## Drosophila melanogaster SNRPG (Probable small nuclear ribonucleoprotein G)

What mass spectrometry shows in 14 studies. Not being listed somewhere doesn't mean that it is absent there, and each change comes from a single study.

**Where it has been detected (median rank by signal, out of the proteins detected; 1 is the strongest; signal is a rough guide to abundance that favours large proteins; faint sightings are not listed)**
* preblastoderm embryo extract [#950 of 2500 (1 study)]
* S2 cells (Drosophila melanogaster with Cricket paralysis virus) [#780 of 1400 (1 study)]
* S2 cells [#820 of 1400 (1 study)]
* head [#2300 of 5300 (3 studies, 2300 to 3000)]
* S2R+ cells [#2200 of 4200 (1 study)]
* whole body [#2500 of 4900 (2 studies, 1600 to 3300)]
* prepupa [#3500 of 6900 (1 study)]
* testis [#3600 of 5700 (1 study)]

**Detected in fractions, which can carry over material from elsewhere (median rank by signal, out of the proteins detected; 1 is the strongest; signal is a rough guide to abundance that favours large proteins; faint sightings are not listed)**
* embryo, nucleus [#180 of 3600 (1 study)]
* L2-4 cells, chromatin [#240 of 3400 (1 study)]
* L2-4 cells, soluble nuclear extract [#380 of 3800 (1 study)]
* L2-4 cells, final pellet [#410 of 3300 (1 study)]
* L2-4 cells, membranes [#520 of 3900 (1 study)]
* L2-4 cells, cytoplasm [#500 of 3300 (1 study)]
* Kc167 cells, nucleus [#1000 of 3600 (1 study)]

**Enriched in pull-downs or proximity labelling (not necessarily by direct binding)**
* UV crosslinked vs non-crosslinked [oligo-dT polyA+ RNA pull-downs from Drosophila S2 cells]: 16-fold (n=3)
* formaldehyde crosslinked vs non-crosslinked [oligo-dT polyA+ RNA pull-downs from Drosophila S2 cells]: 4.8-fold (n=3)
* SmD3::HA pull-down vs no-tag control [anti-HA pull-downs from wing imaginal discs of third-instar Drosophila melanogaster larvae]: 24-fold (n=4)